## Liver steroids in pregnant Sprague-Dawley rats under marginal zinc deficiency plus DEHP versus controls

Pregnant Sprague-Dawley rats on a marginally zinc-deficient diet with exposure to the plasticizer di(2-ethylhexyl) phthalate (DEHP) were compared with dams on a control diet. Maternal livers were analysed for a targeted set of steroid hormones together with the DEHP metabolite mono(2-ethylhexyl) phthalate (MEHP). The liver is the main site where steroids and phthalates are metabolised.

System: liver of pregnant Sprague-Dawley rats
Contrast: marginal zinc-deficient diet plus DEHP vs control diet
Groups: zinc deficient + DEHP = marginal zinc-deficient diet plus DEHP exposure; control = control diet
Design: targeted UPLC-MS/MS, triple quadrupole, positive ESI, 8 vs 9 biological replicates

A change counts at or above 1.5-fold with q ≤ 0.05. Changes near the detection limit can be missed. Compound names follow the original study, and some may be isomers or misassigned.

Of 15 compounds compared, 1 was higher and none lower in “zinc deficient + DEHP” than in “control”.

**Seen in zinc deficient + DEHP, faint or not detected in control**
Mono(2-ethylhexyl) phthalate | 8/8 replicates

MEHP appears only in the livers of exposed dams, as expected from DEHP dosing. No hepatic steroid passed the strict test for change between the groups, though smaller shifts cannot be ruled out.